## Zea mays LOC100282384 (NADH dehydrogenase [ubiquinone] flavoprotein 1_ mitochondrial)

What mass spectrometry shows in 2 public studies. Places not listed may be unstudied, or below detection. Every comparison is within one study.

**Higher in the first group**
* PEG osmotic stress vs control in tolerant line [leaves of popcorn maize seedlings of the osmotic-tolerant inbred line 1824-2]: 1.6× (n=3)
* PEG osmotic stress vs control in sensitive line [leaves of popcorn maize seedlings of the osmotic-sensitive inbred line 1877-3]: 4.5× (n=3)
* live vs autoclaved Andropogon inoculum, both under ambient moisture [roots of greenhouse-grown maize plants inoculated with Andropogon virginicus soil rhizobiota]: 2.9× (n=3)